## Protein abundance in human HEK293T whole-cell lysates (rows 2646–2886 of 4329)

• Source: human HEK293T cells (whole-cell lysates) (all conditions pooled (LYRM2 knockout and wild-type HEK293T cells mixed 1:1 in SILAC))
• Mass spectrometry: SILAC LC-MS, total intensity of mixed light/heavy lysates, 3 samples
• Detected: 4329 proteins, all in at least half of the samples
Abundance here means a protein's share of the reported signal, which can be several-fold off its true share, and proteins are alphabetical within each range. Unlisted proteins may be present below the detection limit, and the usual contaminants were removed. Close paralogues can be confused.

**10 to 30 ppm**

| symbol | accession | name |
| --- | --- | --- |
| AAR2 | Q9Y312 | Protein AAR2 homolog |
| ABCB10 | Q9NRK6 | ATP-binding cassette sub-family B member 10, mitochondrial |
| ABHD11 | Q8NFV4 | sn-1-specific diacylglycerol lipase ABHD11 |
| ABT1 | Q9ULW3 | Activator of basal transcription 1 |
| ACTR1B | P42025 | Beta-centractin |
| ADPGK | Q9BRR6 | ADP-dependent glucokinase |
| ALG13 | Q9NP73 | UDP-N-acetylglucosamine transferase subunit ALG13 |
| ALG6 | Q9Y672 | Dolichyl pyrophosphate Man9GlcNAc2 alpha-1,3-glucosyltransferase |
| ANKHD1 | Q8IWZ3 | Ankyrin repeat and KH domain-containing protein 1 |
| ANXA1 | P04083 | Annexin A1 |
| AP3S1 | Q92572 | AP-3 complex subunit sigma-1 |
| ARFGAP2 | Q8N6H7 | ADP-ribosylation factor GTPase-activating protein 2 |
| ARFIP2 | P53365 | Arfaptin-2 |
| ARL15 | Q9NXU5 | ADP-ribosylation factor-like protein 15 |
| ASH1L | Q9NR48 | Histone-lysine N-methyltransferase ASH1L |
| ATL3 | Q6DD88 | Atlastin-3 |
| ATP13A1 | Q9HD20 | Endoplasmic reticulum transmembrane helix translocase |
| ATP6V1G1 | O75348 | V-type proton ATPase subunit G 1 |
| BABAM1 | Q9NWV8 | BRISC and BRCA1-A complex member 1 |
| BAIAP2L1 | Q9UHR4 | BAR/IMD domain-containing adapter protein 2-like 1 |
| BCKDHB | P21953 | 2-oxoisovalerate dehydrogenase subunit beta, mitochondrial |
| BCL2L13 | Q9BXK5 | Bcl-2-like protein 13 |
| BCL7C/BCL7B/BCL7A | Q8WUZ0 | B-cell CLL/lymphoma 7 protein family member C |
| BIRC5 | O15392 | Baculoviral IAP repeat-containing protein 5 |
| BOD1 | Q96IK1 | Biorientation of chromosomes in cell division protein 1 |
| BUD31 | P41223 | Protein BUD31 homolog |
| CBL | P22681 | E3 ubiquitin-protein ligase CBL |
| CCDC88A | Q3V6T2 | Girdin |
| CD320 | Q9NPF0 | CD320 antigen |
| CDC45 | O75419 | Cell division control protein 45 homolog |
| CDK12 | Q9NYV4 | Cyclin-dependent kinase 12 |
| CDK5RAP3 | Q96JB5 | CDK5 regulatory subunit-associated protein 3 |
| CDK9 | P50750 | Cyclin-dependent kinase 9 |
| CEP41 | Q9BYV8 | Centrosomal protein of 41 kDa |
| CHAF1B | Q13112 | Chromatin assembly factor 1 subunit B |
| CHD8 | Q9HCK8 | Chromodomain-helicase-DNA-binding protein 8 |
| CHLSN | Q9BRJ6 | Protein cholesin |
| CHMP2A | O43633 | Charged multivesicular body protein 2a |
| CLASP2 | O75122 | CLIP-associating protein 2 |
| CMTR1 | Q8N1G2 | Cap-specific mRNA (nucleoside-2'-O-)-methyltransferase 1 |
| COG7 | P83436 | Conserved oligomeric Golgi complex subunit 7 |
| COPS7B | Q9H9Q2 | COP9 signalosome complex subunit 7b |
| CRLF3 | Q8IUI8 | Cytokine receptor-like factor 3 |
| CSNK1A1/CSNK1A1L | P48729 | Casein kinase I isoform alpha |
| CTDSPL2 | Q05D32 | CTD small phosphatase-like protein 2 |
| CTNNA2 | P26232 | Catenin alpha-2 |
| CTSC | P53634 | Dipeptidyl peptidase 1 |
| CTTNBP2NL | Q9P2B4 | CTTNBP2 N-terminal-like protein |
| DACH1 | Q9UI36 | Dachshund homolog 1 |
| DDRGK1 | Q96HY6 | DDRGK domain-containing protein 1 |
| DDX31 | Q9H8H2 | ATP-dependent DNA helicase DDX31 |
| DHX37 | Q8IY37 | Probable ATP-dependent RNA helicase DHX37 |
| DHX40 | Q8IX18 | Probable ATP-dependent RNA helicase DHX40 |
| DICER1 | Q9UPY3 | Endoribonuclease Dicer |
| DNAJB12 | Q9NXW2 | DnaJ homolog subfamily B member 12 |
| DRAP1 | Q14919 | Dr1-associated corepressor |
| DYNLT1 | P63172 | Dynein light chain Tctex-type 1 |
| ECD | O95905 | Protein ecdysoneless homolog |
| EIPR1 | Q53HC9 | EARP and GARP complex-interacting protein 1 |
| EMC3 | Q9P0I2 | ER membrane protein complex subunit 3 |
| EXOSC8 | Q96B26 | Exosome complex component RRP43 |
| FAIM | Q9NVQ4 | Fas apoptotic inhibitory molecule 1 |
| FASTKD2 | Q9NYY8 | FAST kinase domain-containing protein 2, mitochondrial |
| FBXO3 | Q9UK99 | F-box only protein 3 |
| FBXO7 | Q9Y3I1 | F-box only protein 7 |
| FHOD1 | Q9Y613 | FH1/FH2 domain-containing protein 1 |
| FNBP4 | Q8N3X1 | Formin-binding protein 4 |
| FTL | P02792 | Ferritin light chain |
| GABPA | Q06546 | GA-binding protein alpha chain |
| GATD1 | Q8NB37 | Glutamine amidotransferase-like class 1 domain-containing protein 1 |
| GCC2 | Q8IWJ2 | GRIP and coiled-coil domain-containing protein 2 |
| GCFC2 | P16383 | Intron Large complex component GCFC2 |
| GLMN | Q92990 | Glomulin |
| GOLGA4 | Q13439 | Golgin subfamily A member 4 |
| GOPC | Q9HD26 | Golgi-associated PDZ and coiled-coil motif-containing protein |
| GPATCH8 | Q9UKJ3 | G patch domain-containing protein 8 |
| GPD1L | Q8N335 | Glycerol-3-phosphate dehydrogenase 1-like protein |
| GPD2 | P43304 | Glycerol-3-phosphate dehydrogenase, mitochondrial |
| GSK3A | P49840 | Glycogen synthase kinase-3 alpha |
| GTF2B | Q00403 | Transcription initiation factor IIB |
| HAGH | Q16775 | Hydroxyacylglutathione hydrolase, mitochondrial |
| HECTD3 | Q5T447 | E3 ubiquitin-protein ligase HECTD3 |
| HIKESHI | Q53FT3 | Protein Hikeshi |
| HIP1 | O00291 | Huntingtin-interacting protein 1 |
| HIRIP3 | Q9BW71 | HIRA-interacting protein 3 |
| HLA-B | P01889 | HLA class I histocompatibility antigen, B alpha chain |
| HSD17B11 | Q8NBQ5 | Estradiol 17-beta-dehydrogenase 11 |
| HSPA13 | P48723 | Heat shock 70 kDa protein 13 |
| IBA57 | Q5T440 | Iron-sulfur cluster assembly factor IBA57, mitochondrial |
| IFT25 | Q9Y547 | Intraflagellar transport protein 25 homolog |
| IGBP1 | P78318 | Immunoglobulin-binding protein 1 |
| IMP3 | Q9NV31 | U3 small nucleolar ribonucleoprotein protein IMP3 |
| INIP | Q9NRY2 | SOSS complex subunit C |
| IQGAP3 | Q86VI3 | Ras GTPase-activating-like protein IQGAP3 |
| IVD | P26440 | Isovaleryl-CoA dehydrogenase, mitochondrial |
| KLC2 | Q9H0B6 | Kinesin light chain 2 |
| KTI12 | Q96EK9 | Protein KTI12 homolog |
| LARP4B | Q92615 | La-related protein 4B |
| LCMT1 | Q9UIC8 | Leucine carboxyl methyltransferase 1 |
| LGALS1 | P09382 | Galectin-1 |
| LSM14B | Q9BX40 | Protein LSM14 homolog B |
| LSR | Q86X29 | Lipolysis-stimulated lipoprotein receptor |
| LSS | P48449 | Lanosterol synthase |
| MAK16 | Q9BXY0 | Protein MAK16 homolog |
| MARCHF5 | Q9NX47 | E3 ubiquitin-protein ligase MARCHF5 |
| MEAK7 | Q6P9B6 | MTOR-associated protein MEAK7 |
| MED18 | Q9BUE0 | Mediator of RNA polymerase II transcription subunit 18 |
| MED4 | Q9NPJ6 | Mediator of RNA polymerase II transcription subunit 4 |
| MINDY3 | Q9H8M7 | Ubiquitin carboxyl-terminal hydrolase MINDY-3 |
| MIPEP | Q99797 | Mitochondrial intermediate peptidase |
| MMUT | P22033 | Methylmalonyl-CoA mutase, mitochondrial |
| MOB4 | Q9Y3A3 | MOB-like protein phocein |
| MPHOSPH6 | Q99547 | M-phase phosphoprotein 6 |
| MPHOSPH8 | Q99549 | M-phase phosphoprotein 8 |
| MPP1 | Q00013 | 55 kDa erythrocyte membrane protein |
| MRPL14 | Q6P1L8 | Large ribosomal subunit protein uL14m |
| MRPL18 | Q9H0U6 | Large ribosomal subunit protein uL18m |
| MRPL27 | Q9P0M9 | Large ribosomal subunit protein bL27m |
| MRPL28 | Q13084 | Large ribosomal subunit protein bL28m |
| MRPL40 | Q9NQ50 | Large ribosomal subunit protein mL40 |
| MRPL42 | Q9Y6G3 | Large ribosomal subunit protein mL42 |
| MRPL44 | Q9H9J2 | Large ribosomal subunit protein mL44 |
| MRPL49 | Q13405 | Large ribosomal subunit protein mL49 |
| MRPL53 | Q96EL3 | Large ribosomal subunit protein mL53 |
| MRPL55 | Q7Z7F7 | Large ribosomal subunit protein mL55 |
| MRPS11 | P82912 | Small ribosomal subunit protein uS11m |
| MRPS5 | P82675 | Small ribosomal subunit protein uS5m |
| MSH3 | P20585 | DNA mismatch repair protein Msh3 |
| MSTO1 | Q9BUK6 | Protein misato homolog 1 |
| MYC | P01106 | Myc proto-oncogene protein |
| MYO1B | O43795 | Unconventional myosin-Ib |
| MYO1D | O94832 | Unconventional myosin-Id |
| MZT2B/MZT2A | Q6NZ67 | Mitotic-spindle organizing protein 2B |
| NAF1 | Q96HR8 | H/ACA ribonucleoprotein complex non-core subunit NAF1 |
| NDUFA2 | O43678 | NADH dehydrogenase [ubiquinone] 1 alpha subcomplex subunit 2 |
| NDUFA6 | P56556 | NADH dehydrogenase [ubiquinone] 1 alpha subcomplex subunit 6 |
| NDUFAF1 | Q9Y375 | Complex I intermediate-associated protein 30, mitochondrial |
| NDUFB7 | P17568 | NADH dehydrogenase [ubiquinone] 1 beta subcomplex subunit 7 |
| NDUFS4 | O43181 | NADH dehydrogenase [ubiquinone] iron-sulfur protein 4, mitochondrial |
| NDUFS8 | O00217 | NADH dehydrogenase [ubiquinone] iron-sulfur protein 8, mitochondrial |
| NEB | P20929 | Nebulin |
| NECAP2 | Q9NVZ3 | Adaptin ear-binding coat-associated protein 2 |
| NECTIN2 | Q92692 | Nectin-2 |
| NELFB | Q8WX92 | Negative elongation factor B |
| NFS1 | Q9Y697 | Cysteine desulfurase |
| NGDN | Q8NEJ9 | Neuroguidin |
| NOP10 | Q9NPE3 | H/ACA ribonucleoprotein complex subunit 3 |
| NQO2 | P16083 | Ribosyldihydronicotinamide dehydrogenase [quinone] |
| NSL1 | Q96IY1 | Kinetochore-associated protein NSL1 homolog |
| NSMCE3 | Q96MG7 | Non-structural maintenance of chromosomes element 3 homolog |
| NSUN5 | Q96P11 | 28S rRNA (cytosine-C(5))-methyltransferase |
| NT5C | Q8TCD5 | 5'(3')-deoxyribonucleotidase, cytosolic type |
| NUBP2 | Q9Y5Y2 | Cytosolic Fe-S cluster assembly factor NUBP2 |
| NUCKS1 | Q9H1E3 | Nuclear ubiquitous casein and cyclin-dependent kinase substrate 1 |
| OVCA2 | Q8WZ82 | Esterase OVCA2 |
| PAXBP1 | Q9Y5B6 | PAX3- and PAX7-binding protein 1 |
| PCYT1A | P49585 | Choline-phosphate cytidylyltransferase A |
| PDIA5 | Q14554 | Protein disulfide-isomerase A5 |
| PDXP | Q96GD0 | Chronophin |
| PEA15 | Q15121 | Astrocytic phosphoprotein PEA-15 |
| PEX11B | O96011 | Peroxisomal membrane protein 11B |
| PEX14 | O75381 | Peroxisomal membrane protein PEX14 |
| PHC2 | Q8IXK0 | Polyhomeotic-like protein 2 |
| PHIP | Q8WWQ0 | PH-interacting protein |
| PML | P29590 | Protein PML |
| POLE3 | Q9NRF9 | DNA polymerase epsilon subunit 3 |
| POLR2C | P19387 | DNA-directed RNA polymerase II subunit RPB3 |
| POLR2D | O15514 | DNA-directed RNA polymerase II subunit RPB4 |
| PPM1A | P35813 | Protein phosphatase 1A |
| PRKAA2 | P54646 | 5'-AMP-activated protein kinase catalytic subunit alpha-2 |
| PRPF39 | Q86UA1 | Pre-mRNA-processing factor 39 |
| PSME4 | Q14997 | Proteasome activator complex subunit 4 |
| PTP4A2 | Q12974 | Protein tyrosine phosphatase type IVA 2 |
| QNG1 | Q5T6V5 | Queuosine 5'-phosphate N-glycosylase/hydrolase |
| RAB13 | P51153 | Ras-related protein Rab-13 |
| RAB9A | P51151 | Ras-related protein Rab-9A |
| RABGGTA | Q92696 | Geranylgeranyl transferase type-2 subunit alpha |
| RAD18 | Q9NS91 | E3 ubiquitin-protein ligase RAD18 |
| RAD23A | P54725 | UV excision repair protein RAD23 homolog A |
| RANBP3 | Q9H6Z4 | Ran-binding protein 3 |
| RHOT2 | Q8IXI1 | Mitochondrial Rho GTPase 2 |
| RPAP1 | Q9BWH6 | RNA polymerase II-associated protein 1 |
| RPIA | P49247 | Ribose-5-phosphate isomerase |
| RPL22L1 | Q6P5R6 | Ribosomal protein eL22-like |
| RPL39P5/RPL39 | Q59GN2 | Putative ribosomal protein eL39-like 5 |
| RPS6KB1 | P23443 | Ribosomal protein S6 kinase beta-1 |
| RTF1 | Q92541 | RNA polymerase-associated protein RTF1 homolog |
| RWDD4 | Q6NW29 | RWD domain-containing protein 4 |
| SCAMP4 | Q969E2 | Secretory carrier-associated membrane protein 4 |
| SCML2 | Q9UQR0 | Sex comb on midleg-like protein 2 |
| SH3GLB2 | Q9NR46 | Endophilin-B2 |
| SIGMAR1 | Q99720 | Sigma non-opioid intracellular receptor 1 |
| SLC35A4 | L0R6Q1 | SLC35A4 upstream open reading frame protein |
| SLC5A6 | Q9Y289 | Sodium-dependent multivitamin transporter |
| SMAD4 | Q13485 | Mothers against decapentaplegic homolog 4 |
| SMARCD2 | Q92925 | SWI/SNF-related matrix-associated actin-dependent regulator of chromatin subfamily D member 2 |
| SMN1 | Q16637 | Survival motor neuron protein |
| SNAP23 | O00161 | Synaptosomal-associated protein 23 |
| SNAPIN | O95295 | SNARE-associated protein Snapin |
| SPCS3 | P61009 | Signal peptidase complex subunit 3 |
| SPEN | Q96T58 | Msx2-interacting protein |
| SPTLC2 | O15270 | Serine palmitoyltransferase 2 |
| STAMBP | O95630 | STAM-binding protein |
| STEAP3 | Q658P3 | Metalloreductase STEAP3 |
| STEEP1 | Q9H5V9 | STING ER exit protein |
| STRN | O43815 | Striatin |
| STX4 | Q12846 | Syntaxin-4 |
| STXBP2 | Q15833 | Syntaxin-binding protein 2 |
| TAF10 | Q12962 | Transcription initiation factor TFIID subunit 10 |
| TASOR | Q9UK61 | Protein TASOR |
| TIMM29 | Q9BSF4 | Mitochondrial import inner membrane translocase subunit Tim29 |
| TIMMDC1 | Q9NPL8 | Complex I assembly factor TIMMDC1, mitochondrial |
| TJP1 | Q07157 | Tight junction protein 1 |
| TMED1 | Q13445 | Transmembrane emp24 domain-containing protein 1 |
| TMPRSS9 | Q7Z410 | Transmembrane protease serine 9 |
| TMX3 | Q96JJ7 | Protein disulfide-isomerase TMX3 |
| TNIK | Q9UKE5 | TRAF2 and NCK-interacting protein kinase |
| TNPO2 | O14787 | Transportin-2 |
| TOM1 | O60784 | Target of Myb1 membrane trafficking protein |
| TOR1AIP2 | Q8NFQ8 | Torsin-1A-interacting protein 2 |
| TP53RK | Q96S44 | EKC/KEOPS complex subunit TP53RK |
| TPM1 | P09493 | Tropomyosin alpha-1 chain |
| TRAFD1 | O14545 | TRAF-type zinc finger domain-containing protein 1 |
| TRAPPC10 | P48553 | Trafficking protein particle complex subunit 10 |
| TRIM26 | Q12899 | Tripartite motif-containing protein 26 |
| TRIP4 | Q15650 | Activating signal cointegrator 1 |
| TRMT6 | Q9UJA5 | tRNA (adenine(58)-N(1))-methyltransferase non-catalytic subunit TRM6 |
| TRNT1 | Q96Q11 | CCA tRNA nucleotidyltransferase 1, mitochondrial |
| TTC27 | Q6P3X3 | Tetratricopeptide repeat protein 27 |
| TTF2 | Q9UNY4 | Transcription termination factor 2 |
| UAP1L1 | Q3KQV9 | UDP-N-acetylhexosamine pyrophosphorylase-like protein 1 |
| UBXN7 | O94888 | UBX domain-containing protein 7 |
| USP48 | Q86UV5 | Ubiquitin carboxyl-terminal hydrolase 48 |
| UTP3 | Q9NQZ2 | Something about silencing protein 10 |
| VPS33A | Q96AX1 | Vacuolar protein sorting-associated protein 33A |
| WASHC5 | Q12768 | WASH complex subunit 5 |
| WDR33 | Q9C0J8 | pre-mRNA 3' end processing protein WDR33 |
| WDR48 | Q8TAF3 | WD repeat-containing protein 48 |
| YTHDC2 | Q9H6S0 | 3'-5' RNA helicase YTHDC2 |
| ZNF384 | Q8TF68 | Zinc finger protein 384 |
| ZNF787 | Q6DD87 | Zinc finger protein 787 |